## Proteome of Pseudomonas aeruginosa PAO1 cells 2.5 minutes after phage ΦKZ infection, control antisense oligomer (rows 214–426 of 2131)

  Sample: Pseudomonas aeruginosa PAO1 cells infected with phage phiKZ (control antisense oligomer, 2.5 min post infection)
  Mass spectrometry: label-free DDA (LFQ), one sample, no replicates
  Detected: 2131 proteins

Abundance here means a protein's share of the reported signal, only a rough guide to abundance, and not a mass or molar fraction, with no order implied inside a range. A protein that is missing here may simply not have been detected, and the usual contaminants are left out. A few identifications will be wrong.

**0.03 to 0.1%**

| id | protein |
| --- | --- |
| accA | acetyl-CoA carboxylase carboxyltransferase subunit alpha |
| accB | acetyl-CoA carboxylase biotin carboxyl carrier protein subunit |
| aceK | bifunctional isocitrate dehydrogenase kinase/phosphatase |
| acsA | acetyl-CoA synthetase |
| alaS | alanine--tRNA ligase |
| algP | alginate regulatory protein AlgP |
| arcB | ornithine carbamoyltransferase |
| argH | argininosuccinate lyase |
| argS | arginine--tRNA ligase |
| arnA | bifunctional UDP-glucuronic acid decarboxylase/UDP-4-amino-4-deoxy-L-arabinose formyltransferase |
| aruC | acetylornithine aminotransferase |
| aspA | aspartate ammonia-lyase |
| atoB | acetyl-CoA acetyltransferase |
| atpC | ATP synthase subunit epsilon |
| atpE | ATP synthase subunit C |
| atpF | ATP synthase subunit B |
| bkdA1 | 2-oxoisovalerate dehydrogenase subunit alpha |
| bkdB | branched-chain alpha-keto acid dehydrogenase complex lipoamide acyltransferase |
| ccoP1 | cytochrome C oxidase cbb3-type subunit CcoP |
| clpV1 | secretion protein ClpV1 |
| cobI | precorrin-2 C(20)-methyltransferase |
| comL | competence protein ComL |
| crc | catabolite repression control protein |
| cysD | sulfate adenylyltransferase subunit 2 |
| cysS | cysteine--tRNA ligase |
| dadA | D-amino acid dehydrogenase small subunit |
| dksA | suppressor protein DksA |
| dnaB | replicative DNA helicase |
| edd | phosphogluconate dehydratase |
| fabF1 | 3-oxoacyl-ACP synthase |
| fadD1 | long-chain-fatty-acid--CoA ligase |
| faoA | fatty acid oxidation complex subunit alpha |
| fbp | fructose-1,6-bisphosphatase |
| ffh | signal recognition particle protein Ffh |
| foaB | 3-ketoacyl-CoA thiolase |
| fpr | ferredoxin-NADP reductase |
| frr | ribosome recycling factor |
| fruI | PTS system fructose-specific transporter subunit FruI |
| ftsA | cell division protein FtsA |
| gabD | glutarate-semialdehyde dehydrogenase DavD |
| galU | UTP-glucose-1-phosphate uridylyltransferase |
| gapA | glyceraldehyde 3-phosphate dehydrogenase |
| gatA | aspartyl/glutamyl-tRNA amidotransferase subunit A |
| gcvP2 | glycine dehydrogenase |
| ggt | gamma-glutamyltranspeptidase |
| glcB | malate synthase G |
| glmM | phosphoglucosamine mutase |
| glmS | glucosamine--fructose-6-phosphate aminotransferase |
| glmU | bifunctional glucosamine-1-phosphate acetyltransferase/N-acetylglucosamine-1-phosphate uridyltransferase |
| gltX | glutamate--tRNA ligase |
| glyQ | glycine--tRNA ligase subunit alpha |
| glyS | glycine--tRNA ligase subunit beta |
| groES | co-chaperonin GroES |
| gyrA | DNA gyrase subunit A |
| gyrB | DNA gyrase subunit B |
| hemB | delta-aminolevulinic acid dehydratase |
| hemL | glutamate-1-semialdehyde aminotransferase |
| hflC | protease subunit HflC |
| hflK | protease subunit HflK |
| hisD | histidinol dehydrogenase |
| hisS | histidine--tRNA ligase |
| hom | homoserine dehydrogenase |
| hslV | ATP-dependent protease peptidase subunit |
| ileS | isoleucine--tRNA ligase |
| ilvI | acetolactate synthase 3 catalytic subunit |
| ksgA | ribosomal RNA small subunit methyltransferase A |
| lepA | elongation factor 4 |
| lon | Lon protease |
| lpxA | acyl- |
| ltaA | low specificity l-threonine aldolase |
| lysA | diaminopimelate decarboxylase |
| metG | methionine--tRNA ligase |
| metZ | O-succinylhomoserine sulfhydrylase |
| minD | cell division inhibitor MinD |
| mqoB | malate:quinone oxidoreductase |
| murA | UDP-N-acetylglucosamine 1-carboxyvinyltransferase |
| murD | UDP-N-acetylmuramoyl-L-alanyl-D-glutamate synthetase |
| NC_002516.2_prot_NP_248735.1_47 | hypothetical protein |
| NC_002516.2_prot_NP_248769.1_80 | hypothetical protein |
| NC_002516.2_prot_NP_248848.1_159 | resistance-nodulation-cell division (RND) efflux transporter |
| NC_002516.2_prot_NP_249008.1_318 | hypothetical protein |
| NC_002516.2_prot_NP_249119.1_429 | ATP-dependent RNA helicase |
| NC_002516.2_prot_NP_249197.1_508 | acyl-CoA dehydrogenase |
| NC_002516.2_prot_NP_249254.1_565 | hypothetical protein |
| NC_002516.2_prot_NP_249350.1_659 | hypothetical protein |
| NC_002516.2_prot_NP_249354.1_663 | hypothetical protein |
| NC_002516.2_prot_NP_249470.1_779 | ATP-dependent protease |
| NC_002516.2_prot_NP_249524.1_833 | hypothetical protein |
| NC_002516.2_prot_NP_249629.1_938 | hypothetical protein |
| NC_002516.2_prot_NP_249652.2_962 | cold-shock protein |
| NC_002516.2_prot_NP_249702.1_1009 | hypothetical protein |
| NC_002516.2_prot_NP_249759.1_1067 | heat shock protein |
| NC_002516.2_prot_NP_249850.1_1158 | cold-shock protein |
| NC_002516.2_prot_NP_250030.1_1338 | amino acid ABC transporter ATP binding protein |
| NC_002516.2_prot_NP_250218.1_1527 | hypothetical protein |
| NC_002516.2_prot_NP_250441.1_1752 | phospho-2-dehydro-3-deoxyheptonate aldolase |
| NC_002516.2_prot_NP_250482.1_1793 | hypothetical protein |
| NC_002516.2_prot_NP_250654.1_1967 | ABC-F family ATPase |
| NC_002516.2_prot_NP_250981.1_2293 | glucose-sensitive porin |
| NC_002516.2_prot_NP_251375.1_2682 | hypothetical protein |
| NC_002516.2_prot_NP_251385.1_2692 | hypothetical protein |
| NC_002516.2_prot_NP_251425.1_2729 | restriction-modification system protein |
| NC_002516.2_prot_NP_251530.1_2839 | ATP-dependent RNA helicase |
| NC_002516.2_prot_NP_251643.1_2952 | electron transfer flavoprotein-ubiquinone oxidoreductase |
| NC_002516.2_prot_NP_251663.1_2972 | peptidase |
| NC_002516.2_prot_NP_251869.1_3176 | ribosomal large subunit pseudouridine synthase B |
| NC_002516.2_prot_NP_251953.1_3259 | recombination associated protein RdgC |
| NC_002516.2_prot_NP_251976.1_3282 | 3-oxoacyl-ACP synthase |
| NC_002516.2_prot_NP_251998.1_3305 | RNA polymerase-associated protein RapA |
| NC_002516.2_prot_NP_252039.1_3346 | chemotaxis protein |
| NC_002516.2_prot_NP_252117.1_3425 | short-chain dehydrogenase |
| NC_002516.2_prot_NP_252331.1_3640 | amino acid permease |
| NC_002516.2_prot_NP_252364.1_3673 | hypothetical protein |
| NC_002516.2_prot_NP_252405.1_3715 | hypothetical protein |
| NC_002516.2_prot_NP_252489.1_3800 | outer membrane protein assembly factor BamB |
| NC_002516.2_prot_NP_252507.1_3818 | type III secretion system regulator SuhB |
| NC_002516.2_prot_NP_252629.1_3941 | DNA binding protein |
| NC_002516.2_prot_NP_252677.1_3990 | hypothetical protein |
| NC_002516.2_prot_NP_252982.1_4292 | phosphate transporter |
| NC_002516.2_prot_NP_253090.1_4401 | hypothetical protein |
| NC_002516.2_prot_NP_253116.1_4427 | hypothetical protein |
| NC_002516.2_prot_NP_253121.1_4432 | iron-sulfur protein |
| NC_002516.2_prot_NP_253144.1_4455 | hypothetical protein |
| NC_002516.2_prot_NP_253147.1_4458 | arabinose-5-phosphate isomerase KdsD |
| NC_002516.2_prot_NP_253150.1_4461 | hypothetical protein |
| NC_002516.2_prot_NP_253151.1_4462 | ABC transporter ATP-binding protein |
| NC_002516.2_prot_NP_253321.1_4631 | hypothetical protein |
| NC_002516.2_prot_NP_253322.1_4632 | hypothetical protein |
| NC_002516.2_prot_NP_253329.1_4641 | hypothetical protein |
| NC_002516.2_prot_NP_253334.1_4646 | hypoxanthine-guanine phosphoribosyltransferase |
| NC_002516.2_prot_NP_253362.1_4674 | GTP-dependent nucleic acid-binding protein EngD |
| NC_002516.2_prot_NP_253364.1_4676 | TonB-dependent receptor |
| NC_002516.2_prot_NP_253375.1_4687 | hypothetical protein |
| NC_002516.2_prot_NP_253389.1_4703 | hypothetical protein |
| NC_002516.2_prot_NP_253462.1_4777 | hypothetical protein |
| NC_002516.2_prot_NP_253724.1_5039 | hypothetical protein |
| NC_002516.2_prot_NP_253739.1_5054 | hypothetical protein |
| NC_002516.2_prot_NP_253763.1_5078 | ABC transporter |
| NC_002516.2_prot_NP_253765.1_5080 | glucan biosynthesis protein G |
| NC_002516.2_prot_NP_253833.1_5147 | hypothetical protein |
| NC_002516.2_prot_NP_253853.1_5167 | two-component response regulator |
| NC_002516.2_prot_NP_253861.1_5175 | beta-ketoacyl synthase |
| NC_002516.2_prot_NP_253888.1_5203 | hypothetical protein |
| NC_002516.2_prot_NP_253985.1_5301 | xanthine phosphoribosyltransferase |
| NC_002516.2_prot_NP_253999.1_5315 | aldehyde dehydrogenase |
| NC_002516.2_prot_NP_254036.1_5352 | rubredoxin reductase |
| NC_002516.2_prot_NP_254122.1_5438 | pyruvate carboxylase subunit B |
| NC_002516.2_prot_NP_254128.1_5445 | hypothetical protein |
| NC_002516.2_prot_NP_254151.1_5468 | hypothetical protein |
| NC_002516.2_prot_NP_254192.1_5508 | TonB-dependent receptor |
| NC_004629.1_prot_NP_803595.1_32 | tail sheath |
| NC_004629.1_prot_NP_803660.1_114 | internal head protein |
| nqrA | Na(+)-translocating NADH-quinone reductase subunit A |
| nuoA | NADH-quinone oxidoreductase subunit A |
| nuoD | NADH:-quinone oxidoreductase subunit C/D |
| nuoF | NADH dehydrogenase I subunit F |
| obg |  |
| opr86 | outer membrane protein Opr86 |
| oprM | outer membrane protein OprM |
| ostA | organic solvent tolerance protein OstA |
| panD | aspartate alpha-decarboxylase |
| pcnB | poly(A) polymerase |
| pctB | chemotactic transducer PctB |
| pepP | aminopeptidase |
| pgk | phosphoglycerate kinase |
| pgm | 2,3-bisphosphoglycerate-independent phosphoglycerate mutase |
| phaF | polyhydroxyalkanoate synthesis protein PhaF |
| pheA | bifunctional chorismate mutase/prephenate dehydratase |
| pheS | phenylalanine--tRNA ligase subunit alpha |
| phhC | aromatic amino acid aminotransferase |
| pilJ | twitching motility protein PilJ |
| pilQ | type 4 fimbrial biogenesis outer membrane protein PilQ |
| pmpR | transcriptional regulator PmpR |
| polA | DNA polymerase I |
| ppiD | peptidyl-prolyl cis-trans isomerase D |
| pqsC | hypothetical protein |
| prfB | peptide chain release factor 1 |
| prlC | oligopeptidase A |
| proA | gamma-glutamyl phosphate reductase |
| prpC | methylcitrate synthase |
| purD | phosphoribosylamine--glycine ligase |
| purF | amidophosphoribosyltransferase |
| purL | phosphoribosylformylglycinamidine synthase |
| purM | phosphoribosylformylglycinamidine cyclo-ligase |
| pykA | pyruvate kinase |
| pyrH | uridylate kinase |
| rmlA | glucose-1-phosphate thymidylyltransferase |
| rph | ribonuclease PH |
| sdhB | succinate dehydrogenase iron-sulfur subunit |
| secD | preprotein translocase subunit SecD |
| secY | preprotein translocase subunit SecY |
| serC | 3-phosphoserine/phosphohydroxythreonine aminotransferase |
| serS | serine--tRNA ligase |
| sodB | superoxide dismutase |
| speC | ornithine decarboxylase |
| spoOJ | chromosome partitioning protein |
| spuC | aminotransferase |
| sth | soluble pyridine nucleotide transhydrogenase |
| thrC | threonine synthase |
| tolB | translocation protein TolB |
| tolQ | translocation protein TolQ |
| trpA | tryptophan synthase subunit alpha |
| trpS | tryptophan--tRNA ligase |
| trxB1 | thioredoxin reductase |
| ubiE | ubiquinone/menaquinone biosynthesis methyltransferase |
| valS | valine--tRNA ligase |
| vfr | cAMP-regulatory protein |
| wbpB | UDP-N-acetyl-2-amino-2-deoxy-D-glucuronate oxidase |
| wbpD | UDP-2-acetamido-3-amino-2,3-dideoxy-D-glucuronate N-acetyltransferase |
| wbpE | UDP-2-acetamido-2-deoxy-3-oxo-D-glucuronate aminotransferase |
| wbpG | LPS biosynthesis protein WbpG |
| wbpI | UDP-2,3-diacetamido-2,3-dideoxy-D-glucuronate 2-epimeras |
| zwf | glucose-6-phosphate 1-dehydrogenase |